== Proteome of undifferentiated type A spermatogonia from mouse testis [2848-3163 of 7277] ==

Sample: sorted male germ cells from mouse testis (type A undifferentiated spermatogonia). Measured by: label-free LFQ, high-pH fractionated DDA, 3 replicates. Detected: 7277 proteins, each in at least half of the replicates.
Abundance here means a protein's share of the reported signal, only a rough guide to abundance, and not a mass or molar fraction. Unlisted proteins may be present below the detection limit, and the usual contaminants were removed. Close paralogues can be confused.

DNA topoisomerase 3-alpha (Top3a): 39 ppm; Developmentally-regulated GTP-binding protein 2 (Drg2): 39 ppm; Alkaline phosphatase, tissue-nonspecific isozyme (Alpl): 39 ppm; Double-stranded RNA-specific adenosine deaminase (Adar): 39 ppm; Transmembrane protein 214 (Tmem214): 39 ppm; Tyrosine-protein kinase ABL2 (Abl2): 39 ppm; Transcriptional coactivator YAP1 (Yap1): 39 ppm; Peroxisomal trans-2-enoyl-CoA reductase (Pecr): 39 ppm; NADPH-dependent 3-demethoxyubiquinone 3-hydroxylase, mitochondrial (Coq7): 39 ppm; Dihydropyrimidinase-related protein 5 (Dpysl5): 39 ppm; Protein zwilch homolog (Zwilch): 39 ppm; NEDD8-conjugating enzyme Ubc12 (Ube2m): 39 ppm.
Coiled-coil domain-containing protein 86 (Ccdc86): 39 ppm; GATA zinc finger domain-containing protein 1 (Gatad1): 39 ppm; Protein TASOR (Tasor): 39 ppm; Xaa-Pro aminopeptidase 3 (Xpnpep3): 39 ppm; ATP-dependent RNA helicase DDX54 (Ddx54): 39 ppm; Exosome complex component RRP43 (Exosc8): 38 ppm; Fatty acid-binding protein, heart (Fabp3): 38 ppm; ADP-ribosylation factor GTPase-activating protein 3 (Arfgap3): 38 ppm; Flavin-containing monooxygenase 5 (Fmo5): 38 ppm; Chromobox protein homolog 3 (Cbx3): 38 ppm; Collagen alpha-1(VI) chain (Col6a1): 38 ppm; Pyridoxine-5'-phosphate oxidase (Pnpo): 38 ppm.
E3 ubiquitin-protein ligase listerin (Ltn1): 38 ppm; Ras-related protein Rab-5A (Rab5a): 38 ppm; Probable ATP-dependent RNA helicase DDX59 (Ddx59): 38 ppm; Protein phosphatase Slingshot homolog 2 (Ssh2): 38 ppm; Centrosomal protein of 72 kDa (Cep72): 38 ppm; Charged multivesicular body protein 3 (Chmp3): 38 ppm; Protein FAM118B (Fam118b): 38 ppm; Nitric oxide synthase-interacting protein (Nosip): 38 ppm; DCC-interacting protein 13-beta (Appl2): 38 ppm; Trafficking protein particle complex subunit 11 (Trappc11): 38 ppm; Neurabin-2 (Ppp1r9b): 38 ppm; Glutaredoxin-related protein 5, mitochondrial (Glrx5): 38 ppm.
F-box/WD repeat-containing protein 11 (Fbxw11): 38 ppm; Ubiquitin-conjugating enzyme E2 D3 (Ube2d3): 38 ppm; Succinate dehydrogenase cytochrome b560 subunit, mitochondrial (Sdhc): 38 ppm; Syndetin (Vps50): 38 ppm; Lysophosphatidylserine lipase ABHD12 (Abhd12): 38 ppm; Nibrin (Nbn): 38 ppm; Transcriptional activator protein Pur-alpha (Pura): 38 ppm; Copine-3 (Cpne3): 38 ppm; Peroxisomal ATPase PEX6 (Pex6): 38 ppm; Serine/threonine-protein kinase A-Raf (Araf): 38 ppm; Lysosomal alpha-mannosidase (Man2b1): 38 ppm; Calpain-2 catalytic subunit (Capn2): 38 ppm.
BRISC and BRCA1-A complex member 1 (Babam1): 38 ppm; MAP kinase-activated protein kinase 2 (Mapkapk2): 37 ppm; Acylphosphatase-1 (Acyp1): 37 ppm; Tyrosine-protein phosphatase non-receptor type 6 (Ptpn6): 37 ppm; Glutathione S-transferase A1 (Gsta1): 37 ppm; Eukaryotic initiation factor 4A-II (Eif4a2): 37 ppm; Prostaglandin reductase 2 (Ptgr2): 37 ppm; Ubiquitin-like modifier-activating enzyme ATG7 (Atg7): 37 ppm; AP2-associated protein kinase 1 (Aak1): 37 ppm; Mortality factor 4-like protein 1 (Morf4l1): 37 ppm; Mitochondrial import receptor subunit TOM7 homolog (Tomm7): 37 ppm; Protein NDRG1 (Ndrg1): 37 ppm.
NADH dehydrogenase [ubiquinone] iron-sulfur protein 8, mitochondrial (Ndufs8): 37 ppm; Cytosolic Fe-S cluster assembly factor NUBP2 (Nubp2): 37 ppm; Lysophospholipase D GDPD1 (Gdpd1): 37 ppm; WD repeat-containing protein 7 (Wdr7): 37 ppm; Mitogen-activated protein kinase 7 (Mapk7): 37 ppm; Oxysterol-binding protein-related protein 8 (Osbpl8): 37 ppm; KN motif and ankyrin repeat domain-containing protein 2 (Kank2): 37 ppm; CAAX prenyl protease 1 homolog (Zmpste24): 37 ppm; Steroid 17-alpha-hydroxylase/17,20 lyase (Cyp17a1): 37 ppm; Peroxisomal ATPase PEX1 (Pex1): 37 ppm; Cyclin-dependent kinases regulatory subunit 1 (Cks1b): 37 ppm; Sorting nexin-18 (Snx18): 37 ppm.
Coiled-coil domain-containing protein 93 (Ccdc93): 37 ppm; Beta-adrenergic receptor kinase 1 (Grk2): 37 ppm; Dolichyl-diphosphooligosaccharide--protein glycosyltransferase subunit MAGT1 (Magt1): 37 ppm; Cholesterol side-chain cleavage enzyme, mitochondrial (Cyp11a1): 37 ppm; ATP-dependent RNA helicase DDX3Y (Ddx3y): 37 ppm; Pyridoxal phosphate homeostasis protein (Plpbp): 37 ppm; Acyl-CoA dehydrogenase family member 11 (Acad11): 37 ppm; Plexin-B2 (Plxnb2): 37 ppm; Tropomyosin alpha-1 chain (Tpm1): 37 ppm; N-alpha-acetyltransferase 30 (Naa30): 37 ppm; WD repeat-containing protein 70 (Wdr70): 37 ppm; Nicastrin (Ncstn): 37 ppm.
Splicing regulator SDE2 (Sde2): 37 ppm; F-box only protein 30 (Fbxo30): 37 ppm; HAUS augmin-like complex subunit 5 (Haus5): 37 ppm; Ubiquilin-2 (Ubqln2): 37 ppm; Rapamycin-insensitive companion of mTOR (Rictor): 37 ppm; Heat shock 70 kDa protein 13 (Hspa13): 37 ppm; Metaxin-2 (Mtx2): 37 ppm; Importin subunit alpha-3 (Kpna4): 36 ppm; Protein canopy homolog 4 (Cnpy4): 36 ppm; Protein sel-1 homolog 1 (Sel1l): 36 ppm; Charged multivesicular body protein 1B1 (Chmp1b1): 36 ppm; UV excision repair protein RAD23 homolog A (Rad23a): 36 ppm.
Acid sphingomyelinase-like phosphodiesterase 3b (Smpdl3b): 36 ppm; Transcription initiation factor TFIID subunit 1 (Taf1): 36 ppm; F-box only protein 21 (Fbxo21): 36 ppm; Mitochondrial Rho GTPase 1 (Rhot1): 36 ppm; tRNA (adenine(58)-N(1))-methyltransferase non-catalytic subunit TRM6 (Trmt6): 36 ppm; Terminal uridylyltransferase 4 (Tut4): 36 ppm; Acyl-CoA-binding domain-containing protein 6 (Acbd6): 36 ppm; DNA polymerase alpha subunit B (Pola2): 36 ppm; Long-chain fatty acid transport protein 4 (Slc27a4): 36 ppm; Putative lipid scramblase CLPTM1 (Clptm1): 36 ppm; Large ribosomal subunit protein bL9m (Mrpl9): 36 ppm; Ubiquitin carboxyl-terminal hydrolase 38 (Usp38): 36 ppm.
Programmed cell death protein 2 (Pdcd2): 36 ppm; Serine/threonine-protein phosphatase CPPED1 (Cpped1): 36 ppm; Integrator complex subunit 9 (Ints9): 36 ppm; Syntaxin-binding protein 2 (Stxbp2): 36 ppm; Deleted in lung and esophageal cancer protein 1 homolog (Dlec1): 36 ppm; Intraflagellar transport protein 122 homolog (Ift122): 36 ppm; Protein mono-ADP-ribosyltransferase PARP12 (Parp12): 36 ppm; Methyl-CpG-binding protein 2 (Mecp2): 36 ppm; Metallothionein-2 (Mt2): 36 ppm; Peroxisomal biogenesis factor 19 (Pex19): 36 ppm; Sideroflexin-3 (Sfxn3): 36 ppm; Nuclease EXOG, mitochondrial (Exog): 36 ppm.
Mitochondrial mRNA pseudouridine synthase Rpusd3 (Rpusd3): 36 ppm; NADH-cytochrome b5 reductase 1 (Cyb5r1): 36 ppm; Kinesin heavy chain isoform 5C (Kif5c): 36 ppm; Biliverdin reductase A (Blvra): 36 ppm; Oxysterol-binding protein-related protein 9 (Osbpl9): 35 ppm; SH3 domain-binding glutamic acid-rich-like protein 2 (Sh3bgrl2): 35 ppm; Nuclear speckle splicing regulatory protein 1 (Nsrp1): 35 ppm; GTP:AMP phosphotransferase AK3, mitochondrial (Ak3): 35 ppm; Vacuolar protein sorting-associated protein 33A (Vps33a): 35 ppm; Dehydrogenase/reductase SDR family member 1 (Dhrs1): 35 ppm; Zinc finger Ran-binding domain-containing protein 2 (Zranb2): 35 ppm; G kinase-anchoring protein 1 (Gkap1): 35 ppm.
Mevalonate kinase (Mvk): 35 ppm; Adaptin ear-binding coat-associated protein 1 (Necap1): 35 ppm; BH3-interacting domain death agonist (Bid): 35 ppm; Iron-sulfur clusters transporter ABCB7, mitochondrial (Abcb7): 35 ppm; F-box/WD repeat-containing protein 8 (Fbxw8): 35 ppm; V-type proton ATPase subunit F (Atp6v1f): 35 ppm; Four and a half LIM domains protein 1 (Fhl1): 35 ppm; Sperm-associated antigen 1 (Spag1): 35 ppm; UDP-N-acetylhexosamine pyrophosphorylase (Uap1): 35 ppm; Optineurin (Optn): 35 ppm; Golgi SNAP receptor complex member 1 (Gosr1): 35 ppm; Band 4.1-like protein 3 (Epb41l3): 35 ppm.
Exocyst complex component 4 (Exoc4): 35 ppm; Spermatogenesis-defective protein 39 homolog (Vipas39): 35 ppm; Beta-glucuronidase (Gusb): 35 ppm; DNA polymerase epsilon subunit 3 (Pole3): 35 ppm; BRI3-binding protein (Bri3bp): 35 ppm; N-acylneuraminate cytidylyltransferase (Cmas): 35 ppm; Phosphatidylinositol 4-kinase type 2-alpha (Pi4k2a): 35 ppm; PAX3- and PAX7-binding protein 1 (Paxbp1): 35 ppm; D-glucuronyl C5-epimerase (Glce): 35 ppm; Arf-GAP domain and FG repeat-containing protein 2 (Agfg2): 35 ppm; Clathrin light chain A (Clta): 35 ppm; Activator of basal transcription 1 (Abt1): 35 ppm.
Actin-related protein 10 (Actr10): 35 ppm; Cell division cycle protein 23 homolog (Cdc23): 35 ppm; Transferrin receptor protein 1 (Tfrc): 35 ppm; N-acetylneuraminate lyase (Npl): 35 ppm; Vacuolar protein sorting-associated protein 53 homolog (Vps53): 35 ppm; Erythroid differentiation-related factor 1 (Edrf1): 35 ppm; L-fucose kinase (Fcsk): 35 ppm; Mitochondrial intermediate peptidase (Mipep): 35 ppm; Conserved oligomeric Golgi complex subunit 3 (Cog3): 35 ppm; Enoyl-[acyl-carrier-protein] reductase, mitochondrial (Mecr): 35 ppm; Large ribosomal subunit protein uL22m (Mrpl22): 35 ppm; Striatin-interacting protein 1 (Strip1): 35 ppm.
DnaJ homolog subfamily C member 24 (Dnajc24): 35 ppm; MORC family CW-type zinc finger protein 1 (Morc1): 35 ppm; 3-mercaptopyruvate sulfurtransferase (Mpst): 35 ppm; H/ACA ribonucleoprotein complex subunit 2 (Nhp2): 35 ppm; WD repeat domain phosphoinositide-interacting protein 2 (Wipi2): 35 ppm; Protein regulator of cytokinesis 1 (Prc1): 34 ppm; AP-3 complex subunit mu-1 (Ap3m1): 34 ppm; Ribonuclease P protein subunit p40 (Rpp40): 34 ppm; A-kinase anchor protein 8-like (Akap8l): 34 ppm; DNA (cytosine-5)-methyltransferase 3A (Dnmt3a): 34 ppm; Probable cytosolic iron-sulfur protein assembly protein CIAO1 (Ciao1): 34 ppm; Bifunctional epoxide hydrolase 2 (Ephx2): 34 ppm.
Retinal dehydrogenase 2 (Aldh1a2): 34 ppm; DCN1-like protein 1 (Dcun1d1): 34 ppm; WD repeat-containing protein 76 (Wdr76): 34 ppm; Ribonucleoside-diphosphate reductase subunit M2 (Rrm2): 34 ppm; Transcription initiation factor TFIID subunit 9 (Taf9): 34 ppm; Cyclin-H (Ccnh): 34 ppm; Heparan sulfate 2-O-sulfotransferase 1 (Hs2st1): 34 ppm; AT-rich interactive domain-containing protein 2 (Arid2): 34 ppm; TBC1 domain family member 5 (Tbc1d5): 34 ppm; Nucleolus and neural progenitor protein (Nepro): 34 ppm; LIM domain-binding protein 1 (Ldb1): 34 ppm; WD repeat-containing protein 81 (Wdr81): 34 ppm.
V-type proton ATPase subunit G 1 (Atp6v1g1): 34 ppm; Decapping and exoribonuclease protein (Dxo): 34 ppm; Extended synaptotagmin-2 (Esyt2): 34 ppm; NADH dehydrogenase [ubiquinone] flavoprotein 3, mitochondrial (Ndufv3): 34 ppm; Girdin (Ccdc88a): 34 ppm; Glutathione S-transferase Mu 6 (Gstm6): 34 ppm; Chronophin (Pdxp): 34 ppm; Histone-lysine N-methyltransferase 2B (Kmt2b): 34 ppm; Abasic site processing protein HMCES (Hmces): 34 ppm; Eukaryotic translation initiation factor 2 subunit 3, X-linked (Eif2s3x): 34 ppm; Actin nucleation-promoting factor WASL (Wasl): 34 ppm; Lysocardiolipin acyltransferase 1 (Lclat1): 34 ppm.
Mitochondrial amidoxime reducing component 2 (Mtarc2): 34 ppm; Protein-glutamine gamma-glutamyltransferase 2 (Tgm2): 34 ppm; 1,5-anhydro-D-fructose reductase (Akr1e2): 34 ppm; Obscurin-like protein 1 (Obsl1): 34 ppm; IQ motif and SEC7 domain-containing protein 1 (Iqsec1): 33 ppm; Protein HGH1 homolog (Hgh1): 33 ppm; DNA helicase MCM8 (Mcm8): 33 ppm; RNA-binding protein 38 (Rbm38): 33 ppm; Glycerol-3-phosphate dehydrogenase, mitochondrial (Gpd2): 33 ppm; Small ribosomal subunit protein bS6m (Mrps6): 33 ppm; Apoptotic protease-activating factor 1 (Apaf1): 33 ppm; Protein Jade-1 (Jade1): 33 ppm.
Large ribosomal subunit protein mL44 (Mrpl44): 33 ppm; Transmembrane emp24 domain-containing protein 2 (Tmed2): 33 ppm; Transcriptional regulator protein Pur-beta (Purb): 33 ppm; SCY1-like protein 2 (Scyl2): 33 ppm; Pre-mRNA-splicing factor SYF2 (Syf2): 33 ppm; Charged multivesicular body protein 5 (Chmp5): 33 ppm; S-phase kinase-associated protein 2 (Skp2): 33 ppm; Mediator of RNA polymerase II transcription subunit 24 (Med24): 33 ppm; Nonsense-mediated mRNA decay factor SMG7 (Smg7): 33 ppm; Cingulin (Cgn): 33 ppm; Serine/threonine-protein kinase N2 (Pkn2): 33 ppm; Carboxypeptidase A5 (Cpa5/Cpa1): 33 ppm.
Solute carrier family 12 member 2 (Slc12a2): 33 ppm; Splicing factor, suppressor of white-apricot homolog (Sfswap): 33 ppm; Selenoprotein F (Selenof): 33 ppm; Guanine nucleotide-binding protein G(I)/G(S)/G(O) subunit gamma-12 (Gng12): 33 ppm; Deoxyhypusine synthase (Dhps): 33 ppm; Intraflagellar transport protein 81 homolog (Ift81): 33 ppm; Putative mitochondrial import inner membrane translocase subunit Tim8 A-B (Timm8a2): 33 ppm; Mannose-1-phosphate guanylyltransferase regulatory subunit alpha (Gmppa): 33 ppm; 2-iminobutanoate/2-iminopropanoate deaminase (Rida): 33 ppm; sn-1-specific diacylglycerol lipase ABHD11 (Abhd11): 33 ppm; Cysteine protease ATG4B (Atg4b): 33 ppm; Ubiquitin carboxyl-terminal hydrolase 15 (Usp15): 33 ppm.
Microtubule-associated protein 1 light chain 3 beta (Map1lc3b): 33 ppm; Mitochondrial adenyl nucleotide antiporter SLC25A24 (Slc25a24): 33 ppm; N-acetyl-D-glucosamine kinase (Nagk): 33 ppm; Phosphatidylinositol 3-kinase regulatory subunit beta (Pik3r2): 33 ppm; Mitochondrial import inner membrane translocase subunit Tim23 (Timm23): 33 ppm; Tubulin-specific chaperone cofactor E-like protein (Tbcel): 33 ppm; Vacuolar protein sorting-associated protein 28 homolog (Vps28): 33 ppm; Inositol 1,4,5-trisphosphate-gated calcium channel ITPR1 (Itpr1): 33 ppm; UDP-glucose 4-epimerase (Gale): 33 ppm; Lon protease homolog 2, peroxisomal (Lonp2): 33 ppm; CST complex subunit STN1 (Stn1): 33 ppm; Thiosulfate sulfurtransferase (Tst): 33 ppm.
Nuclear envelope pore membrane protein POM 121 (Pom121): 33 ppm; GPI inositol-deacylase (Pgap1): 33 ppm; Kynurenine--oxoglutarate transaminase 3 (Kyat3): 33 ppm; Kinesin-like protein KIF3A (Kif3a): 33 ppm; [Pyruvate dehydrogenase [acetyl-transferring]]-phosphatase 1, mitochondrial (Pdp1): 33 ppm; Syntaxin-7 (Stx7): 33 ppm; NADH dehydrogenase [ubiquinone] 1 beta subcomplex subunit 11, mitochondrial (Ndufb11): 33 ppm; Kelch domain-containing protein 4 (Klhdc4): 33 ppm; AT-rich interactive domain-containing protein 3B (Arid3b): 33 ppm; Cyclin-dependent kinase 5 (Cdk5): 33 ppm; Pleckstrin homology domain-containing family F member 2 (Plekhf2): 33 ppm; Transcription intermediary factor 1-alpha (Trim24): 32 ppm.
CTD small phosphatase-like protein 2 (Ctdspl2): 32 ppm; Spatacsin (Spg11): 32 ppm; Trinucleotide repeat-containing gene 18 protein (Tnrc18): 32 ppm; Eukaryotic translation initiation factor 4E transporter (Eif4enif1): 32 ppm; Pleckstrin homology domain-containing family H member 1 (Plekhh1): 32 ppm; tRNA methyltransferase 10 homolog A (Trmt10a): 32 ppm; Protein CutA (Cuta): 32 ppm; Probable aminopeptidase NPEPL1 (Npepl1): 32 ppm; Metal-response element-binding transcription factor 2 (Mtf2): 32 ppm; Protein arginine N-methyltransferase 3 (Prmt3): 32 ppm; Cysteine-rich protein 2 (Crip2): 32 ppm; RPA-related protein RADX (Radx): 32 ppm.
Large ribosomal subunit protein mL64 (Gadd45gip1): 32 ppm; 1-phosphatidylinositol 4,5-bisphosphate phosphodiesterase delta-1 (Plcd1): 32 ppm; Abnormal spindle-like microcephaly-associated protein homolog (Aspm): 32 ppm; Chromodomain Y-like protein (Cdyl): 32 ppm; Proto-oncogene tyrosine-protein kinase Src (Src): 32 ppm; Leucine-rich repeat flightless-interacting protein 2 (Lrrfip2): 32 ppm; Serine/threonine-protein kinase Nek9 (Nek9): 32 ppm; Bromodomain-containing protein 8 (Brd8): 32 ppm; Phosphorylated adapter RNA export protein (Phax): 32 ppm; Transportin-2 (Tnpo2): 32 ppm; Deoxyribose-phosphate aldolase (Dera): 32 ppm; Protein lin-7 homolog C (Lin7c): 32 ppm.
Histone-lysine N-methyltransferase SMYD3 (Smyd3): 32 ppm; NADH dehydrogenase [ubiquinone] 1 beta subcomplex subunit 1 (Ndufb1): 32 ppm; Caveolin-1 (Cav1): 32 ppm; Gamma-aminobutyric acid receptor-associated protein-like 2 (Gabarapl2): 32 ppm; Mitochondrial inner membrane m-AAA protease component paraplegin (Spg7): 32 ppm; Secretory carrier-associated membrane protein 2 (Scamp2): 31 ppm; tRNA (guanine(27)-N(2))-dimethyltransferase (Trmt1l): 31 ppm; Costars family protein ABRACL (Abracl): 31 ppm; Profilin-2 (Pfn2): 31 ppm; Large ribosomal subunit protein bL17m (Mrpl17): 31 ppm; Serine/threonine-protein kinase PLK1 (Plk1): 31 ppm; Protein phosphatase 1 regulatory subunit 21 (Ppp1r21): 31 ppm.
Preferentially expressed antigen in melanoma-like protein 1 (Pramel1): 31 ppm; Mitochondrial import inner membrane translocase subunit TIM16 (Pam16): 31 ppm; Calmodulin-regulated spectrin-associated protein 3 (Camsap3): 31 ppm; Pre-mRNA-splicing factor SLU7 (Slu7): 31 ppm; DNA replication complex GINS protein PSF2 (Gins2): 31 ppm; Vacuolar protein-sorting-associated protein 36 (Vps36): 31 ppm; Serine/threonine-protein kinase RIO1 (Riok1): 31 ppm; Isovaleryl-CoA dehydrogenase, mitochondrial (Ivd): 31 ppm; GRB10-interacting GYF protein 1 (Gigyf1): 31 ppm; Transcription factor p65 (Rela): 31 ppm; Stromal membrane-associated protein 2 (Smap2): 31 ppm; MHC class II regulatory factor RFX1 (Rfx1): 31 ppm.
Mapk-regulated corepressor-interacting protein 1 (Mcrip1): 31 ppm; Glucose-induced degradation protein 8 homolog (Gid8): 31 ppm; E3 ubiquitin-protein ligase NEDD4-like (Nedd4l): 31 ppm; BRCA1-A complex subunit Abraxas 1 (Abraxas1): 31 ppm.